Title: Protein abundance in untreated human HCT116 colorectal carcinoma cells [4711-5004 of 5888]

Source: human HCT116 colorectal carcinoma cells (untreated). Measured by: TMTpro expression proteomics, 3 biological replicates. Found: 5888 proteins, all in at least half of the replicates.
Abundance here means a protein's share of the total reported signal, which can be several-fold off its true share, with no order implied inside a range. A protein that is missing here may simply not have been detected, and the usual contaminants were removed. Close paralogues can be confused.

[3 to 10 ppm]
ATP-binding cassette sub-family C member 4 (ABCC4) [O15439]; Acyl-CoA-binding domain-containing protein 5 (ACBD5) [Q5T8D3]; Acyl-coenzyme A thioesterase 11 (ACOT11) [Q8WXI4]; ADP-dependent glucokinase (ADPGK) [Q9BRR6]; AF4/FMR2 family member 1 (AFF1) [P51825]; AFG2-interacting ribosome maturation factor (AIRIM) [Q9NX04]; Chitobiosyldiphosphodolichol beta-mannosyltransferase (ALG1) [Q9BT22]; DNA oxidative demethylase ALKBH2 (ALKBH2) [Q6NS38].
Rho GTPase-activating protein 21 (ARHGAP21) [Q5T5U3]; ARL14 effector protein (ARL14EP) [Q8N8R7]; ADP-ribosylation factor-like protein 8A (ARL8A) [Q96BM9]; Plasma membrane calcium-transporting ATPase 4 (ATP2B4) [P23634]; ATP synthase F(0) complex subunit f, mitochondrial (ATP5MF) [P56134]; V-type proton ATPase subunit S1 (ATP6AP1) [Q15904]; V-type proton ATPase 116 kDa subunit a 2 (ATP6V0A2) [Q9Y487]; Serine/threonine-protein kinase ATR (ATR) [Q13535].
Beta-1,4-galactosyltransferase 1 (B4GALT1) [P15291]; Ubiquitin carboxyl-terminal hydrolase BAP1 (BAP1) [Q92560]; Breast cancer anti-estrogen resistance protein 3 (BCAR3) [O75815]; Mitochondrial chaperone BCS1 (BCS1L) [Q9Y276]; Biogenesis of lysosome-related organelles complex 1 subunit 5 (BLOC1S5) [Q8TDH9]; Bridge-like lipid transfer protein family member 3A (BLTP3A) [Q6BDS2]; Uncharacterized protein C1orf159 (C1orf159) [Q96HA4]; Coiled-coil domain-containing protein 13 (CCDC13) [Q8IYE1].
M-phase inducer phosphatase 2 (CDC25B) [P30305]; Cyclin-dependent kinase 5 (CDK5) [Q00535]; Centromere protein H (CENPH) [Q9H3R5]; Centromere protein U (CENPU) [Q71F23]; Centrosomal protein of 135 kDa (CEP135) [Q66GS9]; Centrosome-associated protein CEP250 (CEP250) [Q9BV73]; Centrosomal protein of 41 kDa (CEP41) [Q9BYV8]; Chromodomain-helicase-DNA-binding protein 2 (CHD2) [O14647].
Citron Rho-interacting kinase (CIT) [O14578]; Lipid scramblase CLPTM1L (CLPTM1L) [Q96KA5]; COX assembly mitochondrial protein homolog (CMC1) [Q7Z7K0]; Connector enhancer of kinase suppressor of ras 1 (CNKSR1) [Q969H4]; Cytochrome c oxidase assembly factor 3 homolog, mitochondrial (COA3) [Q9Y2R0]; Conserved oligomeric Golgi complex subunit 4 (COG4) [Q9H9E3]; Conserved oligomeric Golgi complex subunit 5 (COG5) [Q9UP83]; Conserved oligomeric Golgi complex subunit 6 (COG6) [Q9Y2V7].
Conserved oligomeric Golgi complex subunit 7 (COG7) [P83436]; COMM domain-containing protein 5 (COMMD5) [Q9GZQ3]; Atypical kinase COQ8A, mitochondrial (COQ8A) [Q8NI60]; Copine-2 (CPNE2) [Q96FN4]; Cleavage and polyadenylation specificity factor subunit 4 (CPSF4) [O95639]; CREB-regulated transcription coactivator 2 (CRTC2) [Q53ET0]; Very large A-kinase anchor protein (CRYBG3) [Q68DQ2]; CTD small phosphatase-like protein 2 (CTDSPL2) [Q05D32].
Coxsackievirus and adenovirus receptor (CXADR) [P78310]; Lanosterol 14-alpha demethylase (CYP51A1) [Q16850]; Disabled homolog 2-interacting protein (DAB2IP) [Q5VWQ8]; DAZ-associated protein 2 (DAZAP2) [Q15038]; DDRGK domain-containing protein 1 (DDRGK1) [Q96HY6]; Probable ATP-dependent RNA helicase DDX59 (DDX59) [Q5T1V6]; Differentially expressed in FDCP 6 homolog (DEF6) [Q9H4E7]; Decreased expression in renal and prostate cancer protein (DERPC) [P0CG12].
Desumoylating isopeptidase 1 (DESI1) [Q6ICB0]; DNA fragmentation factor subunit beta (DFFB) [O76075]; Dihydroorotate dehydrogenase (quinone), mitochondrial (DHODH) [Q02127]; Probable ATP-dependent RNA helicase DHX34 (DHX34) [Q14147]; Endoribonuclease Dicer (DICER1) [Q9UPY3]; DNA methyltransferase 1-associated protein 1 (DMAP1) [Q9NPF5]; Deoxyribonuclease-2-alpha (DNASE2) [O00115]; tRNA-dihydrouridine(47) synthase [NAD(P)(+)]-like (DUS3L) [Q96G46].
Transcription factor E2F3 (E2F3) [O00716]; EEF1AKMT4-ECE2 readthrough transcript protein (EEF1AKMT4-ECE2) [P0DPD8]; Eukaryotic translation initiation factor 4E transporter (EIF4ENIF1) [Q9NRA8]; Eukaryotic translation initiation factor 5A-2 (EIF5A2) [Q9GZV4]; ER membrane protein complex subunit 1 (EMC1) [Q8N766]; Endoplasmic reticulum membrane protein complex subunit 7 (EMC7) [Q9NPA0]; BRCA2-interacting transcriptional repressor EMSY (EMSY) [Q7Z589]; Endosome-associated-trafficking regulator 1 (ENTR1) [Q96C92].
Band 4.1-like protein 5 (EPB41L5) [Q9HCM4]; Ephrin type-B receptor 2 (EPHB2) [P29323]; Endoplasmic reticulum lectin 1 (ERLEC1) [Q96DZ1]; Exonuclease 3'-5' domain-containing protein 2 (EXD2) [Q9NVH0]; Fanconi anemia core complex-associated protein 100 (FAAP100) [Q0VG06]; Protein FAM83D (FAM83D) [Q9H4H8]; Fanconi anemia group A protein (FANCA) [O15360]; Fatty acyl-CoA reductase 1 (FAR1) [Q8WVX9].
F-box only protein 30 (FBXO30) [Q8TB52]; Flotillin-1 (FLOT1) [O75955]; Fibronectin (FN1) [P02751]; Forkhead box protein K2 (FOXK2) [Q01167]; Forkhead box protein O3 (FOXO3) [O43524]; Gem-associated protein 2 (GEMIN2) [O14893]; Gem-associated protein 7 (GEMIN7) [Q9H840]; Cytokine-like nuclear factor N-PAC (GLYR1) [Q49A26].
Growth factor receptor-bound protein 7 (GRB7) [Q14451]; Eukaryotic peptide chain release factor GTP-binding subunit ERF3B (GSPT2) [Q8IYD1]; PTB domain-containing engulfment adapter protein 1 (GULP1) [Q9UBP9]; HAUS augmin-like complex subunit 3 (HAUS3) [Q68CZ6]; Histone deacetylase 7 (HDAC7) [Q8WUI4]; Haloacid dehalogenase-like hydrolase domain-containing protein 3 (HDHD3) [Q9BSH5]; HEAT repeat-containing protein 5B (HEATR5B) [Q9P2D3]; Probable E3 ubiquitin-protein ligase HERC1 (HERC1) [Q15751].
HIG1 domain family member 1A, mitochondrial (HIGD1A) [Q9Y241]; Holliday junction recognition protein (HJURP) [Q8NCD3]; Abasic site processing protein HMCES (HMCES) [Q96FZ2]; Heterogeneous nuclear ribonucleoprotein A1-like 3 (HNRNPA1L3) [A0A2R8Y4L2]; Heparanase (HPSE) [Q9Y251]; Iron-sulfur cluster co-chaperone protein HscB (HSCB) [Q8IWL3]; Putative heat shock protein HSP 90-beta 2 (HSP90AB2P) [Q58FF8]; Heat shock 70 kDa protein 6 (HSPA6) [P17066].
Basement membrane-specific heparan sulfate proteoglycan core protein (HSPG2) [P98160]; DNA-binding protein inhibitor ID-1 (ID1) [P41134]; Inositol monophosphatase 2 (IMPA2) [O14732]; Immortalization up-regulated protein (IMUP) [Q9GZP8]; Inhibitor of growth protein 5 (ING5) [Q8WYH8]; Chromatin-remodeling ATPase INO80 (INO80) [Q9ULG1]; Integrator complex subunit 7 (INTS7) [Q9NVH2]; Insulin receptor substrate 2 (IRS2) [Q9Y4H2].
Isochorismatase domain-containing protein 2 (ISOC2) [Q96AB3]; KICSTOR complex protein ITFG2 (ITFG2) [Q969R8]; Intersectin-2 (ITSN2) [Q9NZM3]; Tyrosine-protein kinase JAK1 (JAK1) [P23458]; Junctional cadherin 5-associated protein (JCAD) [Q9P266]; KAT8 regulatory NSL complex subunit 1 (KANSL1) [Q7Z3B3]; Kelch repeat and BTB domain-containing protein 2 (KBTBD2) [Q8IY47]; Lysine-specific demethylase 4A (KDM4A) [O75164].
Kinesin-like protein KIF18A (KIF18A) [Q8NI77]; Kinesin-like protein KIF18B (KIF18B) [Q86Y91]; DNA/RNA-binding protein KIN17 (KIN) [O60870]; Protein KTI12 homolog (KTI12) [Q96EK9]; L-lactate dehydrogenase A-like 6A (LDHAL6A) [Q6ZMR3]; LIM domain kinase 1 (LIMK1) [P53667]; Leucyl-cystinyl aminopeptidase (LNPEP) [Q9UIQ6]; Leucine-rich repeat and calponin homology domain-containing protein 1 (LRCH1) [Q9Y2L9].
Lanosterol synthase (LSS) [P48449]; Transcription factor MafF (MAFF) [Q9ULX9]; Mitogen-activated protein kinase kinase kinase 2 (MAP3K2) [Q9Y2U5]; Mitogen-activated protein kinase kinase kinase kinase 5 (MAP4K5) [Q9Y4K4]; MAPK regulated corepressor interacting protein 2 (MCRIP2) [Q9BUT9]; Mediator of RNA polymerase II transcription subunit 12 (MED12) [Q93074]; Mediator of RNA polymerase II transcription subunit 13-like (MED13L) [Q71F56]; Mediator of RNA polymerase II transcription subunit 16 (MED16) [Q9Y2X0].
Mediator of RNA polymerase II transcription subunit 17 (MED17) [Q9NVC6]; Mediator of RNA polymerase II transcription subunit 19 (MED19) [A0JLT2]; Mediator of RNA polymerase II transcription subunit 8 (MED8) [Q96G25]; 7SK snRNA methylphosphate capping enzyme (MEPCE) [Q7L2J0]; 12S rRNA N(4)-cytidine methyltransferase METTL15 (METTL15) [A6NJ78]; Mitofusin-1 (MFN1) [Q8IWA4]; MICOS complex subunit MIC13 (MICOS13) [Q5XKP0]; Max-like protein X (MLX) [Q9UH92].
MORC family CW-type zinc finger protein 3 (MORC3) [Q14149]; MAGUK p55 subfamily member 2 (MPP2) [Q14168]; RNA-binding protein Musashi homolog 1 (MSI1) [O43347]; Mitochondrial carrier homolog 1 (MTCH1) [Q9NZJ7]; Metal-response element-binding transcription factor 2 (MTF2) [Q9Y483]; Mitochondrial fission regulator 1-like (MTFR1L) [Q9H019]; Phosphatidylinositol-3,5-bisphosphate 3-phosphatase MTMR6 (MTMR6) [Q9Y217]; Mitochondrial nucleoid-associated protein 1 (MTNAP1) [Q9BSJ5].
N-alpha-acetyltransferase 16, NatA auxiliary subunit (NAA16) [Q6N069]; Condensin-2 complex subunit G2 (NCAPG2) [Q86XI2]; Protein NDRG2 (NDRG2) [Q9UN36]; NADH dehydrogenase [ubiquinone] 1 alpha subcomplex subunit 1 (NDUFA1) [O15239]; NADH dehydrogenase [ubiquinone] 1 alpha subcomplex subunit 12 (NDUFA12) [Q9UI09]; NADH dehydrogenase [ubiquinone] 1 beta subcomplex subunit 1 (NDUFB1) [O75438]; NADH dehydrogenase [ubiquinone] 1 beta subcomplex subunit 6 (NDUFB6) [O95139]; NADH dehydrogenase [ubiquinone] 1 beta subcomplex subunit 8, mitochondrial (NDUFB8) [O95169].
NADH dehydrogenase [ubiquinone] 1 subunit C2, isoform 2 (NDUFC2-KCTD14) [E9PQ53]; E3 ubiquitin-protein ligase NEDD4-like (NEDD4L) [Q96PU5]; Neogenin (NEO1) [Q92859]; NKAP-like protein (NKAPL) [Q5M9Q1]; NF-kappa-B inhibitor-interacting Ras-like protein 1 (NKIRAS1) [Q9NYS0]; Nucleolar protein 9 (NOP9) [Q86U38]; Numb-like protein (NUMBL) [Q9Y6R0]; Origin recognition complex subunit 1 (ORC1) [Q13415].
Origin recognition complex subunit 5 (ORC5) [O43913]; Oxysterol-binding protein-related protein 11 (OSBPL11) [Q9BXB4]; Prolyl 3-hydroxylase 3 (P3H3) [Q8IVL6]; ATPase PAAT (PAAT) [Q9H8K7]; Polyadenylate-binding protein 3 (PABPC3) [Q9H361]; Beta-parvin (PARVB) [Q9HBI1]; [Pyruvate dehydrogenase (acetyl-transferring)] kinase isozyme 2, mitochondrial (PDK2) [Q15119]; Sister chromatid cohesion protein PDS5 homolog B (PDS5B) [Q9NTI5].
All trans-polyprenyl-diphosphate synthase PDSS1 (PDSS1) [Q5T2R2]; PDZ domain-containing protein 11 (PDZD11) [Q5EBL8]; PDZ domain-containing protein 8 (PDZD8) [Q8NEN9]; Polyhomeotic-like protein 2 (PHC2) [Q8IXK0]; Lysine-specific demethylase PHF2 (PHF2) [O75151]; Plakophilin-4 (PKP4) [Q99569]; Phosphomevalonate kinase (PMVK) [Q15126]; Patatin-like phospholipase domain-containing protein 2 (PNPLA2) [Q96AD5].
DNA-directed RNA polymerase I subunit RPA12 (POLR1H) [Q9P1U0]; DNA-directed RNA polymerase II subunit GRINL1A (POLR2M) [P0CAP2]; Neurabin-1 (PPP1R9A) [Q9ULJ8]; Serine/threonine-protein phosphatase 2A 55 kDa regulatory subunit B delta isoform (PPP2R2D) [Q66LE6]; Serine/threonine-protein phosphatase 4 regulatory subunit 3B (PPP4R3B) [Q5MIZ7]; Protein kinase C zeta type (PRKCZ) [Q05513]; Prostasin (PRSS8) [Q16651]; Phosphatidylglycerophosphatase and protein-tyrosine phosphatase 1 (PTPMT1) [Q8WUK0].
Pygopus homolog 2 (PYGO2) [Q9BRQ0]; Ras-related protein Rab-11A (RAB11A) [P62491]; Ras-related protein Rab-12 (RAB12) [Q6IQ22]; Ras-related protein Rab-3A (RAB3A) [P20336]; Rab-3A-interacting protein (RAB3IP) [Q96QF0]; Ras-related protein Rab-6B (RAB6B) [Q9NRW1]; RAF proto-oncogene serine/threonine-protein kinase (RAF1) [P04049]; RalA-binding protein 1 (RALBP1) [Q15311].
Ras-related protein Rap-1A (RAP1A) [P62834]; Probable arginine--tRNA ligase, mitochondrial (RARS2) [Q5T160]; Putative ribosome-binding factor A, mitochondrial (RBFA) [Q8N0V3]; RNA binding protein fox-1 homolog 2 (RBFOX2) [O43251]; RNA-binding protein 12B (RBM12B) [Q8IXT5]; RNA-binding protein 7 (RBM7) [Q9Y580]; Receptor expression-enhancing protein 6 (REEP6) [Q96HR9]; Regulatory factor X-associated protein (RFXAP) [O00287].
Inactive rhomboid protein 2 (RHBDF2) [Q6PJF5]; Antiviral innate immune response receptor RIG-I (RIGI) [O95786]; Ras and Rab interactor 1 (RIN1) [Q13671]; Serine/threonine-protein kinase RIO2 (RIOK2) [Q9BVS4]; E3 ubiquitin-protein ligase RNF138 (RNF138) [Q8WVD3]; Ribosomal protein S6 kinase beta-1 (RPS6KB1) [P23443]; Sacsin (SACS) [Q9NZJ4]; Secretory carrier-associated membrane protein 4 (SCAMP4) [Q969E2].
Protein SCO2 homolog, mitochondrial (SCO2) [O43819]; Protein transport protein Sec24A (SEC24A) [O95486]; Ethanolaminephosphotransferase 1 (SELENOI) [Q9C0D9]; O-phosphoseryl-tRNA(Sec) selenium transferase (SEPSECS) [Q9HD40]; Stress-associated endoplasmic reticulum protein 1 (SERP1) [Q9Y6X1]; Small glutamine-rich tetratricopeptide repeat-containing protein beta (SGTB) [Q96EQ0]; E3 ubiquitin-protein ligase SH3RF1 (SH3RF1) [Q7Z6J0]; Single Ig IL-1-related receptor (SIGIRR) [Q6IA17].
Signal-induced proliferation-associated 1-like protein 1 (SIPA1L1) [O43166]; Tyrosine-protein phosphatase non-receptor type substrate 1 (SIRPA) [P78324]; Superkiller complex protein 2 (SKIC2) [Q15477]; Sodium-dependent phosphate transporter 2 (SLC20A2) [Q08357]; Mitochondrial dicarboxylate carrier (SLC25A10) [Q9UBX3]; Mitochondrial 2-oxoglutarate/malate carrier protein (SLC25A11) [Q02978]; Metal cation symporter ZIP14 (SLC39A14) [Q15043]; Mothers against decapentaplegic homolog 3 (SMAD3) [P84022].
Structural maintenance of chromosomes protein 6 (SMC6) [Q96SB8]; Sphingomyelin phosphodiesterase 4 (SMPD4) [Q9NXE4]; snRNA-activating protein complex subunit 4 (SNAPC4) [Q5SXM2]; Sterol O-acyltransferase 1 (SOAT1) [P35610]; Spermatogenesis-associated protein 33 (SPATA33) [Q96N06]; Protein spire homolog 1 (SPIRE1) [Q08AE8]; S1 RNA-binding domain-containing protein 1 (SRBD1) [Q8N5C6]; SLIT-ROBO Rho GTPase-activating protein 2 (SRGAP2) [O75044].
SCL-interrupting locus protein (STIL) [Q15468]; Stomatin (STOM) [P27105]; Syntaxin-4 (STX4) [Q12846]; SUN domain-containing protein 2 (SUN2) [Q9UH99]; Surfeit locus protein 1 (SURF1) [Q15526]; Histone-lysine N-methyltransferase SUV39H1 (SUV39H1) [O43463]; E3 ubiquitin-protein ligase synoviolin (SYVN1) [Q86TM6]; TGF-beta-activated kinase 1 and MAP3K7-binding protein 3 (TAB3) [Q8N5C8].
Antigen peptide transporter 2 (TAP2) [Q03519]; TBC1 domain family member 10A (TBC1D10A) [Q9BXI6]; TBC1 domain family member 2A (TBC1D2) [Q9BYX2]; TRPM8 channel-associated factor 1 (TCAF1) [Q9Y4C2]; Transforming growth factor beta-1 proprotein (TGFB1) [P01137]; Trimethylguanosine synthase (TGS1) [Q96RS0]; Peroxynitrite isomerase THAP4 (THAP4) [Q8WY91]; Rho guanine nucleotide exchange factor TIAM1 (TIAM1) [Q13009].
Mitochondrial import inner membrane translocase subunit Tim21 (TIMM21) [Q9BVV7]; Transmembrane emp24 domain-containing protein 2 (TMED2) [Q15363]; Transmembrane protein 201 (TMEM201) [Q5SNT2]; Transmembrane protein 43 (TMEM43) [Q9BTV4]; Thioredoxin-related transmembrane protein 2 (TMX2) [Q9Y320]; Tensin-3 (TNS3) [Q68CZ2]; DNA topoisomerase 3-alpha (TOP3A) [Q13472]; DNA topoisomerase 2-binding protein 1 (TOPBP1) [Q92547].
Torsin-1A (TOR1A) [O14656]; Taperin (TPRN) [Q4KMQ1]; Trafficking protein particle complex subunit 11 (TRAPPC11) [Q7Z392]; Trafficking protein particle complex subunit 5 (TRAPPC5) [Q8IUR0]; Trafficking protein particle complex subunit 9 (TRAPPC9) [Q96Q05]; Transcription intermediary factor 1-alpha (TRIM24) [O15164]; E3 ubiquitin-protein ligase TRIM65 (TRIM65) [Q6PJ69]; Activating signal cointegrator 1 (TRIP4) [Q15650].
tRNA (uracil-5-)-methyltransferase homolog A (TRMT2A) [Q8IZ69]; Thiosulfate sulfurtransferase (TST) [Q16762]; Golgi apparatus membrane protein TVP23 homolog B (TVP23B) [Q9NYZ1]; Upstream-binding protein 1 (UBP1) [Q9NZI7]; E3 ubiquitin-protein ligase UBR1 (UBR1) [Q8IWV7]; E3 ubiquitin-protein ligase UHRF2 (UHRF2) [Q96PU4]; Up-regulator of cell proliferation (URGCP) [Q8TCY9]; Ubiquitin carboxyl-terminal hydrolase 22 (USP22) [Q9UPT9].
Ubiquitin carboxyl-terminal hydrolase 37 (USP37) [Q86T82]; Vacuolar protein sorting-associated protein 51 homolog (VPS51) [Q9UID3]; Vacuolar protein sorting-associated protein 52 homolog (VPS52) [Q8N1B4]; WD repeat-containing protein WRAP73 (WRAP73) [Q9P2S5]; DNA repair protein complementing XP-C cells (XPC) [Q01831]; Protein yippee-like 5 (YPEL5) [P62699]; Palmitoyltransferase ZDHHC5 (ZDHHC5) [Q9C0B5]; mRNA decay activator protein ZFP36L2 (ZFP36L2) [P47974].
Zinc finger protein 143 (ZNF143) [P52747]; Zinc finger protein 277 (ZNF277) [Q9NRM2]; E3 ubiquitin-protein ligase ZNF598 (ZNF598) [Q86UK7]; Zinc finger protein 687 (ZNF687) [Q8N1G0]; Zinc finger protein 768 (ZNF768) [Q9H5H4]; NFX1-type zinc finger-containing protein 1 (ZNFX1) [Q9P2E3].